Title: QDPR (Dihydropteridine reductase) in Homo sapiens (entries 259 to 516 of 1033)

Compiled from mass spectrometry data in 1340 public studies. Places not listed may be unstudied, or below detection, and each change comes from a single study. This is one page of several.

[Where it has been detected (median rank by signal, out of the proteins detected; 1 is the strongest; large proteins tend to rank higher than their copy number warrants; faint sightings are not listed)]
prostate cancer cells  #1600 of 8400 (2 studies, 1300 to 1800)
CaOV3 cells  #1200 of 5000 (1 study)
iPSC-derived cortical neurons  #1300 of 5500 (2 studies, 960 to 1600)
frontal lobe  #950 of 3000 (1 study)
thrombus  #730 of 1800 (2 studies, 700 to 770)
JeKo-1 cells  #1300 of 5500 (1 study)
Ewing sarcoma cells  #1500 of 7300 (1 study)
iPSC-derived macrophages  #1200 of 4500 (4 studies, 850 to 1200)
SU.86.86 cells  #1600 of 7900 (1 study)
iPSC-derived neural stem cells (Homo sapiens with Dengue virus)  #680 of 1500 (1 study)
cerebellar white matter  #530 of 890 (1 study)
hTERT RPE-1 cells  #1500 of 7100 (3 studies, 1300 to 3700)
colon goblet cells  #1500 of 6800 (1 study)
mobilized peripheral blood CD34+ cells  #1600 of 8300 (1 study)
Huh7 cells (Homo sapiens with MERS coronavirus)  #1500 of 6900 (1 study)
lentoid bodies  #1700 of 8700 (1 study)
brain organoids (Homo sapiens with Oropouche virus)  #1300 of 5200 (1 study)
A549 cells (Homo sapiens with Influenza A virus)  #1500 of 7100 (4 studies, 1400 to 3100)
MOLT-4 cells  #1300 of 5600 (2 studies, 1300 to 1400)
CD4+CCR6+ T cells  #1300 of 5000 (1 study)
LOUCY cells  #1100 of 3600 (1 study)
exocrine pancreas parenchyma  #1400 of 5900 (1 study)
colorectal adenoma  #1300 of 5200 (2 studies, 920 to 1600)
synovial fibroblasts  #1400 of 6000 (1 study)
placenta  #900 of 2500 (1 study)
LX-2 cells  #1500 of 7300 (2 studies, 1400 to 1600)
bronchoalveolar lavage fluid  #800 of 2000 (3 studies, 620 to 2800)
keratinocytes  #1100 of 4100 (6 studies, 1000 to 2500)
LS1034 cells  #1600 of 7900 (1 study)
NT2-D1 cells  #1300 of 4800 (1 study)
epidermis  #930 of 2600 (1 study)
HUVEC  #1400 of 6000 (7 studies, 960 to 2200)
OVSAHO cells  #1300 of 5000 (1 study)
blood  #850 of 2200 (2 studies, 280 to 1400)
iPSC-derived cardiomyocytes  #1200 of 4600 (8 studies, middle half 970 to 1500)
ovarian tumor  #1600 of 7300 (3 studies, 1100 to 1600)
MOLM-13 cells  #1400 of 5800 (3 studies, 800 to 2600)
ChiPS4 cells  #1100 of 3900 (1 study)
neural stem cells  #1700 of 8400 (2 studies, 1500 to 1900)
bone marrow  #1200 of 3800 (2 studies, 910 to 1400)
anus  #940 of 2600 (1 study)
teratoma  #1100 of 3400 (1 study)
bone marrow leukemic blasts  #880 of 2200 (1 study)
testis  #1200 of 3900 (2 studies, 480 to 1900)
low-grade serous ovarian carcinoma cell lines  #1400 of 5500 (1 study)
SaOS-2 cells  #1400 of 5400 (2 studies, 640 to 2100)
medial ganglionic eminence  #520 of 760 (1 study)
MKL-1 cells (Homo sapiens with Merkel cell polyomavirus)  #1200 of 3900 (1 study)
BLM cells  #1700 of 7700 (1 study)
C3A cells  #1100 of 3400 (1 study)
BJ-5ta cells  #1500 of 6400 (1 study)
jejunal enteroids  #1600 of 6700 (1 study)
prostate cancer organoids  #1600 of 7100 (1 study)
neurons  #1400 of 5800 (1 study)
lung tumor  #1400 of 5700 (4 studies, 1200 to 1700)
SW480 and SW620 cells  #1200 of 3700 (1 study)
epithelium overlying fibroblastic foci  #960 of 2500 (1 study)
MDA-MB-436 cells  #780 of 1600 (1 study)
leukemic stem/progenitor cells  #1700 of 7800 (1 study)
epidermis of skin equivalent  #1200 of 3700 (1 study)
pluripotent stem cells  #1400 of 5600 (1 study)
dermal interstitial fluid  #690 of 1300 (1 study)
pancreatic stroma  #1400 of 5300 (1 study)
C1R cells  #920 of 2200 (1 study)
H460 cells  #1600 of 6500 (1 study)
sural nerve  #590 of 920 (1 study)
CD4+ CAR-T cells  #1400 of 5100 (1 study)
prostate  #980 of 2500 (3 studies, 670 to 1100)
tear fluid and conjunctival cells  #650 of 1100 (1 study)
breast tumor  #1200 of 3700 (8 studies, middle half 740 to 2000)
placenta barrier model  #1600 of 7000 (1 study)
platelets  #1200 of 3500 (5 studies, 800 to 2000)
double-positive cells  #1500 of 5800 (1 study)
iPSC-derived podocytes  #1100 of 3400 (1 study)
monocyte-derived macrophages  #1400 of 5000 (8 studies, middle half 1300 to 1700)
mature monocyte-derived dendritic cells  #1200 of 3800 (1 study)
1321N1 cells  #2100 of 11000 (1 study)
synovial membrane  #1700 of 7000 (1 study)
fibroblasts (Homo sapiens with human cytomegalovirus)  #1600 of 6600 (1 study)
tear fluid  #1000 of 2700 (6 studies, 680 to 1200)
pancreatic stellate cells  #1300 of 4200 (1 study)
EGI-1 cells  #1500 of 5800 (1 study)
hippocampal graft (Homo sapiens with Mus musculus)  #1700 of 7600 (1 study)
iPSC-derived neuronal cells  #1800 of 7600 (1 study)
osteoblasts  #1700 of 7100 (1 study)
transplanted colon organoids  #1400 of 4700 (1 study)
iPS cells  #1200 of 3800 (4 studies, 880 to 1500)
HD-MB03 cells  #1300 of 4300 (2 studies, 1100 to 1600)
HT-1080 cells  #1400 of 5000 (5 studies, 1300 to 3400)
Caki-1 cells  #1200 of 3400 (1 study)
SK-MEL-239 cells  #1400 of 4700 (1 study)
MD55A3 cells  #1800 of 7700 (1 study)
metastatic tumor  #930 of 2100 (1 study)
A549 cells  #1600 of 6200 (30 studies, middle half 1300 to 2100)
colon  #1300 of 4300 (8 studies, middle half 900 to 1600)
A549 cells (Homo sapiens with Influenza B virus)  #1500 of 5300 (1 study)
cultured cancer cells  #1900 of 8300 (1 study)
MRC-5 cells (Homo sapiens with Simian adenovirus Y25 with Severe acute respiratory syndrome coronavirus 2)  #1600 of 5900 (1 study)
PeTa cells  #1200 of 3700 (1 study)
sperm  #1000 of 2600 (9 studies, middle half 930 to 1500)
muscle-tendon tissue  #1100 of 3000 (1 study)
head and neck squamous cell carcinoma tumor  #2000 of 9200 (1 study)
bone marrow stromal cells  #1100 of 2800 (2 studies, 790 to 1400)
pancreatic tumor  #1500 of 5100 (4 studies, 1200 to 2800)
sonicate fluid  #900 of 1900 (2 studies, 410 to 1400)
colon submucosa/wall  #1100 of 3000 (1 study)
iPSC-derived cardiomyocyte differentiation culture  #1400 of 4400 (1 study)
CFPAC-1 cells  #970 of 2200 (2 studies, 940 to 1000)
HCA2 fibroblasts  #930 of 2000 (1 study)
MM.1S cells  #1600 of 5600 (8 studies, middle half 1100 to 2600)
skin organoid epidermis  #1800 of 7100 (1 study)
pericytes  #1700 of 6500 (1 study)
skin-derived mast cells  #1300 of 4100 (1 study)
A1847 cells  #1400 of 4400 (1 study)
LUHMES cells  #1500 of 4700 (2 studies, 1100 to 1800)
CD3+ T cells  #1200 of 3100 (1 study)
HFF-1 cells  #1500 of 4700 (4 studies, 910 to 2200)
HAP1 cells  #1800 of 7100 (11 studies, middle half 1600 to 2400)
MCF10A cells  #1400 of 4500 (10 studies, middle half 1300 to 1500)
colorectal tumor  #1400 of 4000 (5 studies, 1200 to 1600)
mature monocyte-derived dendritic cells (Homo sapiens with human herpesvirus 1)  #1300 of 3800 (1 study)
PSN1 cells  #2000 of 8900 (1 study)
myoblasts (Homo sapiens with Zika virus)  #1200 of 3300 (1 study)
Kasumi-1 cells  #1400 of 4500 (3 studies, 840 to 2100)
mammary epithelial and breast cancer cell lines  #1400 of 4300 (1 study)
granulosa cells  #1300 of 3400 (3 studies, 1200 to 1900)
MNT-1 cells  #1600 of 5800 (2 studies, 840 to 2400)
meningioma  #1000 of 2100 (1 study)
cardiac microtissue  #1200 of 3300 (1 study)
RKO cells  #1600 of 5200 (9 studies, middle half 890 to 1700)
endothelial colony forming cells  #2000 of 8300 (1 study)
fibroblastic foci  #960 of 2000 (2 studies, 780 to 1200)
outer annulus fibrosus  #840 of 1500 (1 study)
DKFZ-BT40 cells  #1600 of 5600 (1 study)
inner annulus fibrosus  #680 of 970 (1 study)
Hep3B2.1-7 cells  #1800 of 6600 (1 study)
MV4-11 cells  #1700 of 6300 (6 studies, 1500 to 3300)
U-87 MG cells  #1900 of 7400 (3 studies, 840 to 2400)
induced pluripotent stem cells  #1800 of 7000 (20 studies, middle half 1400 to 2100)
conventional CD4+ T cells  #1200 of 3000 (1 study)
trophectoderm-like cells  #2000 of 8600 (1 study)
colon mucosa  #1300 of 3700 (4 studies, 1300 to 1600)
cartilage chondrocytes  #1200 of 3100 (1 study)
dental pulp stem cells  #1400 of 4400 (1 study)
H9 embryonic stem cells  #1500 of 4600 (1 study)
honeycomb cyst airway  #1300 of 3500 (1 study)
diffuse intrinsic pontine glioma cells  #1100 of 2600 (1 study)
drain fluid  #850 of 1500 (1 study)
carotid artery  #1000 of 2200 (1 study)
tumor pericytes  #1700 of 5600 (1 study)
pluripotent stem cell-derived neurons  #1400 of 4100 (1 study)
HT-29 cells  #2100 of 9100 (3 studies, 46 to 2300)
vertebra  #1700 of 5700 (1 study)
liver spheroids  #1400 of 3700 (2 studies, 830 to 1900)
small airway  #1100 of 2600 (1 study)
pancreatic duct-like organoids  #1600 of 5200 (2 studies, 1100 to 2100)
dermal fibroblasts  #1600 of 5300 (10 studies, middle half 1300 to 1900)
SK-OV-3 cells  #1500 of 4400 (4 studies, 1200 to 1800)
THP-1 macrophages  #1500 of 4800 (9 studies, middle half 1300 to 1700)
enteroids  #1800 of 6300 (1 study)
SNU-387 cells  #1800 of 6300 (2 studies, 1200 to 2400)
urinary bladder  #1500 of 4600 (1 study)
LNCaP cells  #1700 of 6000 (7 studies, 1000 to 2600)
ECRF24 cells  #1300 of 3300 (1 study)
mature monocyte-derived dendritic cells (Homo sapiens with human herpesvirus 2)  #1400 of 3800 (1 study)
HMEC-1 cells  #1300 of 3300 (1 study)
skin  #1300 of 3400 (8 studies, middle half 1100 to 1500)
telencephalic organoids  #1700 of 5900 (1 study)
urine  #1100 of 2200 (5 studies, 780 to 1600)
OECM-1 cells  #1900 of 6700 (1 study)
U2OS cells  #1700 of 5400 (17 studies, middle half 1400 to 2300)
infrarenal aorta  #1100 of 2300 (1 study)
A549-ACE2 cells (Homo sapiens with Severe acute respiratory syndrome-related coronavirus)  #1700 of 5700 (1 study)
regulatory T cells  #1300 of 3100 (1 study)
N/TERT keratinocytes  #1600 of 4700 (1 study)
ACHN cells  #1300 of 3400 (1 study)
SUM159PT cells  #1700 of 5600 (5 studies, 1100 to 2300)
DKFZ-BT66 cells  #1700 of 5700 (1 study)
pancreatic cancer cells  #1900 of 7000 (2 studies)
MelJuSo cells  #1600 of 5000 (2 studies, 1400 to 1900)
iPSC-derived neural cells  #2100 of 8300 (1 study)
MO3.13 cells  #1100 of 2400 (2 studies)
proximal tubular epithelial cells  #1800 of 6400 (1 study)
LS174T cells  #1600 of 4700 (2 studies, 1200 to 2000)
Capan-2 cells  #1100 of 2400 (3 studies, 990 to 2000)
myoblasts  #1200 of 2700 (2 studies, 1100 to 1300)
U251 cells  #1700 of 5400 (3 studies, 1200 to 2200)
ascending colon  #1100 of 2300 (1 study)
mesenchymal stem cells  #1900 of 6300 (3 studies, 1700 to 2100)
ReN-derived astrocytes  #1100 of 2300 (1 study)
JHOC-5 cells  #1900 of 6900 (2 studies, 1300 to 2600)
iPSC-derived myoblasts  #1800 of 5700 (1 study)
RCC4 cells  #1900 of 6300 (1 study)
tumor  #1900 of 6200 (1 study)
SUP-T1 cells  #1200 of 2700 (2 studies, 1100 to 1300)
CCRF-CEM cells  #1400 of 3600 (1 study)
Calu-3 cells (Homo sapiens with Severe acute respiratory syndrome coronavirus 2)  #2000 of 7400 (4 studies, 1400 to 2700)
trophectoderm stem cells  #1300 of 3000 (1 study)
P12-ICHIKAWA cells  #1400 of 3300 (1 study)
carotid atherosclerotic plaque  #1600 of 4400 (1 study)
skull  #1700 of 5100 (1 study)
HPDE cells  #1200 of 2500 (1 study)
mitral valve  #1300 of 3000 (1 study)
colon organoids  #1400 of 3300 (3 studies, 1300 to 1500)
SUIT-2 cells  #1100 of 2300 (2 studies, 1100 to 1200)
iPSC-derived cardioids  #1600 of 4600 (1 study)
umbilical vein endothelial cells  #1800 of 5400 (5 studies, 990 to 2800)
pericytes (Homo sapiens with Human immunodeficiency virus 1 with Severe acute respiratory syndrome coronavirus 2)  #1900 of 6500 (1 study)
PL45 cells  #1200 of 2500 (1 study)
BEAS-2B cells  #1700 of 5100 (2 studies, 1500 to 1900)
colon cancer cells  #1900 of 6100 (1 study)
SW48 cells  #1400 of 3400 (1 study)
Expi293F cells  #1400 of 3400 (1 study)
ARPE-19 cells  #2000 of 6600 (2 studies, 1100 to 2800)
neuroblastoma cells  #970 of 1600 (3 studies, 310 to 970)
iPSC-derived astrocytes (Homo sapiens with JC polyomavirus)  #2100 of 7600 (1 study)
OMM2.3 cells  #1400 of 3300 (1 study)
HaCaT cells  #1900 of 5800 (5 studies, 1300 to 3900)
D283 Med cells  #2400 of 9600 (1 study)
monocyte-derived mature dendritic cells (Homo sapiens with Human alphaherpesvirus 1)  #1500 of 3900 (1 study)
peripheral blood mononuclear cells  #1900 of 5700 (4 studies, 1500 to 2600)
A375R cells  #1800 of 5600 (1 study)
Huh1 cells  #1900 of 5900 (2 studies, 1400 to 2400)
HCT116 cells  #1800 of 5400 (31 studies, middle half 1300 to 2200)
VCaP cells  #1900 of 6300 (2 studies, 1700 to 2100)
NCI-H929 cells  #2300 of 8500 (1 study)
ocular surface  #990 of 1600 (1 study)
coronary artery endothelial cells  #1700 of 4700 (3 studies, 780 to 1900)
neutrophils  #1400 of 3100 (4 studies, 1200 to 1500)
cardiac fibroblasts  #1400 of 3200 (2 studies, 1400 to 1500)
brain microvascular endothelial cells  #1700 of 4900 (5 studies, 1700 to 2400)
THP-1 cells  #1800 of 5500 (14 studies, middle half 1600 to 2100)
blood platelets  #1100 of 1900 (3 studies, 720 to 1300)
SKOV3-IP1 cells  #2000 of 6300 (1 study)
pericytes (Homo sapiens with Severe acute respiratory syndrome coronavirus 2)  #2000 of 6500 (1 study)
osteosarcoma cells  #2100 of 7100 (1 study)
valve interstitial cells  #2200 of 7600 (1 study)
NALM-6 cells  #2300 of 8100 (1 study)
MIA PaCa-2 cells  #1800 of 5200 (11 studies, middle half 1500 to 2200)
RPTEC/TERT1 cells  #1400 of 3300 (2 studies, 1100 to 1800)
RMG-1 cells  #1300 of 2500 (1 study)
Huh7 cells (Homo sapiens with Zika virus)  #1100 of 1800 (1 study)
SK-N-SH cells (Homo sapiens with West Nile virus)  #1400 of 3200 (1 study)
HPAC cells  #1600 of 4100 (2 studies, 1200 to 2000)
peripheral blood leukemia cells  #1900 of 5600 (3 studies, 1900 to 2100)
HPB-ALL cells  #1400 of 3200 (1 study)
H4 cells  #1800 of 5100 (1 study)
SCaBER cells  #1900 of 5400 (1 study)
VL-17A cells  #2000 of 6100 (1 study)
bronchial epithelial cells  #1500 of 3600 (2 studies, 880 to 2200)
skin fibroblasts  #1600 of 4100 (9 studies, middle half 1500 to 1800)
bone marrow mesenchymal progenitor cells  #1500 of 3500 (1 study)
NCI-H1975 cells  #1900 of 5500 (2 studies, 1800 to 1900)
myotubes  #1500 of 3500 (2 studies, 1200 to 1700)
HEK293A cells  #1700 of 4400 (1 study)
luminal progenitor cells  #1900 of 5800 (1 study)
H4 neuroglioma cells  #1500 of 3500 (1 study)
Jurkat cells  #2000 of 6500 (14 studies, middle half 1800 to 2400)